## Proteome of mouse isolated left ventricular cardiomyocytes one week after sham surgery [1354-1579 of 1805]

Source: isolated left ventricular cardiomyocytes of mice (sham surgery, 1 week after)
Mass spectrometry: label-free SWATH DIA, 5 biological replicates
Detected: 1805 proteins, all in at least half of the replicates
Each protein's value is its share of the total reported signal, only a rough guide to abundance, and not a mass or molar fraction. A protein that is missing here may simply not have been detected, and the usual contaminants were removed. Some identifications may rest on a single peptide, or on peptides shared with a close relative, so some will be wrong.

| symbol | share (ppm) |
| --- | --- |
| Derl1 | 19 |
| Slc25a46 | 19 |
| Cmya5 | 19 |
| Sh3glb1 | 19 |
| Yars | 19 |
| Sugt1 | 19 |
| Lmnb2 | 19 |
| Utrn | 19 |
| Arcn1 | 19 |
| Mbnl1 | 19 |
| Dbnl | 19 |
| Fgb | 19 |
| Scrn3 | 19 |
| Pofut2 | 19 |
| Tor1aip1 | 19 |
| Ptrh2 | 19 |
| Isoc2a | 19 |
| Trip10 | 19 |
| Rab10 | 19 |
| Cyfip2 | 19 |
| Cd47 | 19 |
| Mrps26 | 19 |
| Snrpd2 | 18 |
| Rpl32 | 18 |
| Dhx15 | 18 |
| Mapre2 | 18 |
| Impa2 | 18 |
| Hsph1 | 18 |
| Emc8 | 18 |
| Ppox | 18 |
| Inpp1 | 18 |
| Lrpap1 | 18 |
| Vps25 | 18 |
| Gsk3b | 18 |
| Glrx5 | 18 |
| Ubr4 | 18 |
| Ppp6c | 18 |
| Rrad | 18 |
| Mecp2 | 18 |
| Ruvbl1 | 18 |
| Ybx1 | 18 |
| Tmem43 | 18 |
| Coq9 | 18 |
| Osbpl8 | 17 |
| Coq4 | 17 |
| Dhx30 | 17 |
| Ccdc58 | 17 |
| Coq7 | 17 |
| G3bp1 | 17 |
| Parl | 17 |
| Tm9sf3 | 17 |
| Snrpd1 | 17 |
| Lamtor3 | 17 |
| Dag1 | 17 |
| Dek | 17 |
| Synpo | 17 |
| Ndufb11 | 17 |
| Sars2 | 17 |
| Akt1 | 17 |
| Rexo2 | 17 |
| Czib | 17 |
| Magohb | 17 |
| Cpne3 | 17 |
| Timm22 | 17 |
| Prkcsh | 16 |
| Dynlt3 | 16 |
| Tmed4 | 16 |
| Ldah | 16 |
| Naa25 | 16 |
| Vps4a | 16 |
| Dhodh | 16 |
| Tmx3 | 16 |
| Timm9 | 16 |
| Trmt10c | 16 |
| Ppp1r12b | 16 |
| Rpl35a | 16 |
| Rps24 | 16 |
| Uqcrh | 16 |
| Ube2k | 16 |
| Ostf1 | 16 |
| Ei24 | 16 |
| Rbm38 | 16 |
| Gcn1 | 16 |
| Lpcat3 | 16 |
| Myh11 | 16 |
| Ssr4 | 16 |
| Hnrnpr | 16 |
| Scrn2 | 16 |
| Mcts1 | 16 |
| Plcd1 | 16 |
| Mob4 | 15 |
| Ostc | 15 |
| Prkag1 | 15 |
| Psmd9 | 15 |
| Rps21 | 15 |
| Eloc | 15 |
| Dazap1 | 15 |
| Snx5 | 15 |
| Cops3 | 15 |
| Spcs3 | 15 |
| Ppic | 15 |
| Hdgf | 15 |
| Arpc3 | 15 |
| Ndufaf2 | 15 |
| Eif3g | 15 |
| Lancl1 | 15 |
| Myzap | 15 |
| Msi2 | 15 |
| Myot | 15 |
| Nars2 | 15 |
| Pam | 15 |
| Stk39 | 15 |
| Appl1 | 15 |
| Rpl3 | 15 |
| Uggt1 | 15 |
| Serpinb9 | 15 |
| Gpam | 15 |
| Dmac1 | 15 |
| Gar1 | 15 |
| Cnn2 | 15 |
| Epdr1 | 15 |
| Tmx4 | 15 |
| Sptb | 15 |
| Napa | 15 |
| Lmo7 | 15 |
| Rab11fip5 | 14 |
| Gnpat | 14 |
| Slc25a34 | 14 |
| Vps13c | 14 |
| Vbp1 | 14 |
| Rras2 | 14 |
| Stub1 | 14 |
| Ctps1 | 14 |
| Ap2m1 | 14 |
| Clint1 | 14 |
| Kpna3 | 14 |
| Prpf19 | 14 |
| Rps10 | 14 |
| Tmco1 | 14 |
| Sco2 | 14 |
| Mlip | 14 |
| Rab31 | 14 |
| Sumo2 | 14 |
| Fgg | 14 |
| Guk1 | 14 |
| Skp1 | 14 |
| Srsf7 | 14 |
| Srsf2 | 14 |
| Tmem186 | 14 |
| Hsd17b12 | 14 |
| Arl3 | 14 |
| AK157302 | 14 |
| Psmb6 | 14 |
| Nomo1 | 14 |
| Map2k1 | 13 |
| Map2k4 | 13 |
| Clic5 | 13 |
| Pabpn1 | 13 |
| Mettl7a1 | 13 |
| Hmox2 | 13 |
| Aig1 | 13 |
| Ckap5 | 13 |
| Syngr1 | 13 |
| Upf1 | 13 |
| Map2k2 | 13 |
| Pdcd6 | 13 |
| Arhgdib | 13 |
| Tigar | 13 |
| Mtif2 | 13 |
| Pank4 | 13 |
| Mrpl40 | 13 |
| Tars1 | 13 |
| Mapt | 13 |
| Matr3 | 13 |
| Rer1 | 13 |
| Hdac2 | 13 |
| Ca3 | 13 |
| Cdc37 | 13 |
| Mcat | 13 |
| Mydgf | 13 |
| Asb2 | 13 |
| Vldlr | 13 |
| Tmem161a | 12 |
| Usp15 | 12 |
| Nubpl | 12 |
| Lactb2 | 12 |
| Uqcc2 | 12 |
| Dcaf8 | 12 |
| Sf3a1 | 12 |
| Psmb7 | 12 |
| Ruvbl2 | 12 |
| Gcat | 12 |
| Ppp1r3a | 12 |
| 1700021F05Rik | 12 |
| Yif1b | 12 |
| Caprin1 | 12 |
| Cops5 | 12 |
| Add1 | 12 |
| Fbxo40 | 12 |
| Kif13b | 12 |
| Crkl | 12 |
| Nsf | 12 |
| Fnta | 12 |
| Vars2 | 12 |
| Rpl19 | 12 |
| C3 | 11 |
| Atp6v1e1 | 11 |
| Copg1 | 11 |
| Ap1g1 | 11 |
| Slk | 11 |
| Vps26b | 11 |
| Mrps2 | 11 |
| Aldh1l2 | 11 |
| Smpd2 | 11 |
| Gm27029 | 11 |
| Ggct | 11 |
| Dtymk | 11 |
| Mrpl47 | 11 |
| Txnrd1 | 11 |
| Trim25 | 11 |
| Ncln | 11 |
| Dars2 | 11 |
| Sec23ip | 11 |
| Antxr2 | 11 |
| Pfkfb2 | 11 |
| Sh3bgrl | 11 |